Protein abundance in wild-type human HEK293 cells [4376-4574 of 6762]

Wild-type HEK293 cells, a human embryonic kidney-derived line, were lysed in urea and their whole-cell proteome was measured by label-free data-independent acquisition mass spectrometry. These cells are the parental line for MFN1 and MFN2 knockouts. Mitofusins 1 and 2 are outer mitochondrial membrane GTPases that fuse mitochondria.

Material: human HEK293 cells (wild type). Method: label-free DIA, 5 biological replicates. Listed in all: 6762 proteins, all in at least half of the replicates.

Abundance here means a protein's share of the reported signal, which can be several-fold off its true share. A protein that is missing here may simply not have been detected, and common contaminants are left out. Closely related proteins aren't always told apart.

4376. LRRC1 [25 ppm]
4377. WDTC1 [25 ppm]
4378. SLC30A9 [25 ppm]
4379. CLN5 [25 ppm]
4380. UNC119 [25 ppm]
4381. EPS15 [25 ppm]
4382. OS9 [25 ppm]
4383. DPYSL4 [25 ppm]
4384. TRIM26 [25 ppm]
4385. NUDT12 [25 ppm]
4386. SELENOO [25 ppm]
4387. CHD1L [24 ppm]
4388. ZFC3H1 [24 ppm]
4389. CAMK2G [24 ppm]
4390. PLEKHA5 [24 ppm]
4391. YIPF4 [24 ppm]
4392. PDE4DIP [24 ppm]
4393. CCDC43 [24 ppm]
4394. ATP2B4 [24 ppm]
4395. ZFP36L2 [24 ppm]
4396. NHERF2 [24 ppm]
4397. ORMDL3 [24 ppm]
4398. ZC3H7B [24 ppm]
4399. ILK [24 ppm]
4400. IRF3 [24 ppm]
4401. NCOR1 [24 ppm]
4402. ATP6V0A2 [24 ppm]
4403. CLYBL [24 ppm]
4404. CLIP1 [24 ppm]
4405. UBXN6 [24 ppm]
4406. PKN3 [24 ppm]
4407. ZNF644 [24 ppm]
4408. CBR4 [24 ppm]
4409. MEAK7 [24 ppm]
4410. ATP13A3 [24 ppm]
4411. DGKE [24 ppm]
4412. SDK1 [24 ppm]
4413. TTC7B [24 ppm]
4414. KYAT1 [24 ppm]
4415. CACTIN [24 ppm]
4416. SEC24D [24 ppm]
4417. PPP2R1B [24 ppm]
4418. PHF23 [24 ppm]
4419. ALG1 [24 ppm]
4420. MEIS1 [24 ppm]
4421. LPP [24 ppm]
4422. CDCA7L [24 ppm]
4423. NEMF [24 ppm]
4424. EFL1 [24 ppm]
4425. IQSEC1 [24 ppm]
4426. DHX40 [24 ppm]
4427. SIRT6 [24 ppm]
4428. EPHB4 [24 ppm]
4429. FAM8A1 [24 ppm]
4430. HSDL1 [24 ppm]
4431. TMEM65 [24 ppm]
4432. ARMC1 [24 ppm]
4433. SCNM1 [24 ppm]
4434. PLEKHG3 [24 ppm]
4435. CEP170B [24 ppm]
4436. TOM1L1 [24 ppm]
4437. POLG2 [24 ppm]
4438. NEU1 [24 ppm]
4439. ACP6 [24 ppm]
4440. VRK3 [24 ppm]
4441. OTULIN [24 ppm]
4442. COQ5 [24 ppm]
4443. JMJD4 [24 ppm]
4444. MIS18A [24 ppm]
4445. PCYT2 [24 ppm]
4446. EPM2AIP1 [24 ppm]
4447. TRIM32 [24 ppm]
4448. P3H3 [24 ppm]
4449. CRYZL1 [24 ppm]
4450. TFB2M [24 ppm]
4451. CCDC85C [24 ppm]
4452. EFR3B [24 ppm]
4453. MIDEAS [24 ppm]
4454. VAC14 [24 ppm]
4455. TAF9 [24 ppm]
4456. MIA2 [24 ppm]
4457. YPEL5 [24 ppm]
4458. APAF1 [24 ppm]
4459. PIGU [24 ppm]
4460. DIPK1B [24 ppm]
4461. HELZ [24 ppm]
4462. FUCA2 [24 ppm]
4463. PDZD11 [24 ppm]
4464. YEATS2 [23 ppm]
4465. RECQL5 [23 ppm]
4466. MRPL30 [23 ppm]
4467. NID1 [23 ppm]
4468. FNBP4 [23 ppm]
4469. ISCA2 [23 ppm]
4470. UBE4B [23 ppm]
4471. GEMIN7 [23 ppm]
4472. PRKD2 [23 ppm]
4473. TRIP4 [23 ppm]
4474. NOMO2 [23 ppm]
4475. PSME3IP1 [23 ppm]
4476. MAP7D1 [23 ppm]
4477. POLR3G [23 ppm]
4478. SIPA1L3 [23 ppm]
4479. LAMA5 [23 ppm]
4480. RAD51C [23 ppm]
4481. COX11 [23 ppm]
4482. SOAT1 [23 ppm]
4483. TAF4 [23 ppm]
4484. TIMM10B [23 ppm]
4485. TBC1D24 [23 ppm]
4486. PEX1 [23 ppm]
4487. ANAPC2 [23 ppm]
4488. RBM47 [23 ppm]
4489. PARP4 [23 ppm]
4490. RALGAPB [23 ppm]
4491. ANO10 [23 ppm]
4492. INO80E [23 ppm]
4493. SACS [23 ppm]
4494. COG8 [23 ppm]
4495. CLCN7 [23 ppm]
4496. ARID3A [23 ppm]
4497. NOVA2 [23 ppm]
4498. PALD1 [23 ppm]
4499. CEP250 [23 ppm]
4500. ATF7 [23 ppm]
4501. DDHD2 [23 ppm]
4502. GSPT2 [23 ppm]
4503. COA1 [23 ppm]
4504. PNMA2 [23 ppm]
4505. MTHFR [23 ppm]
4506. ACD [23 ppm]
4507. WASH3P/WASH2P [23 ppm]
4508. BDH2 [23 ppm]
4509. MLH1 [23 ppm]
4510. TMED8 [23 ppm]
4511. XRN1 [23 ppm]
4512. ISL2 [23 ppm]
4513. STAU2 [23 ppm]
4514. PAX6 [23 ppm]
4515. TRAFD1 [23 ppm]
4516. MFAP3 [23 ppm]
4517. ZNHIT6 [23 ppm]
4518. VPS35L [23 ppm]
4519. NUDT11 [23 ppm]
4520. HSF1 [23 ppm]
4521. PIK3C3 [23 ppm]
4522. PBXIP1 [23 ppm]
4523. B3GLCT [23 ppm]
4524. MAEA [23 ppm]
4525. GMEB2 [23 ppm]
4526. LPCAT2 [23 ppm]
4527. REL [23 ppm]
4528. HOXB9 [23 ppm]
4529. EXD2 [23 ppm]
4530. UPF3B [23 ppm]
4531. DNAJC21 [23 ppm]
4532. MINPP1 [23 ppm]
4533. RALBP1 [23 ppm]
4534. CAAP1 [23 ppm]
4535. SLU7 [23 ppm]
4536. TRIP10 [23 ppm]
4537. HLTF [23 ppm]
4538. SHOC2 [23 ppm]
4539. TMLHE [23 ppm]
4540. PRMT7 [23 ppm]
4541. SPPL2A [23 ppm]
4542. CIAO3 [23 ppm]
4543. CNOT10 [23 ppm]
4544. WDFY1 [23 ppm]
4545. ELOVL1 [23 ppm]
4546. WDCP [23 ppm]
4547. TMEM68 [23 ppm]
4548. FLVCR1 [23 ppm]
4549. ARMC8 [23 ppm]
4550. TRAPPC12 [23 ppm]
4551. SCYL2 [23 ppm]
4552. XIAP [23 ppm]
4553. PARS2 [23 ppm]
4554. TMEM177 [23 ppm]
4555. ALG8 [23 ppm]
4556. STAT2 [23 ppm]
4557. COQ6 [23 ppm]
4558. ANKRD46 [23 ppm]
4559. ADIPOR1 [23 ppm]
4560. ARK2N [23 ppm]
4561. NAF1 [23 ppm]
4562. HIRA [23 ppm]
4563. MCM3AP [23 ppm]
4564. AKAP17A [23 ppm]
4565. SYK [23 ppm]
4566. TSC22D3 [23 ppm]
4567. CDK5RAP2 [23 ppm]
4568. MTFR2 [23 ppm]
4569. NRP1 [23 ppm]
4570. KEAP1 [23 ppm]
4571. SNX18 [23 ppm]
4572. ELMO2 [23 ppm]
4573. TSEN15 [23 ppm]
4574. RPP21 [22 ppm]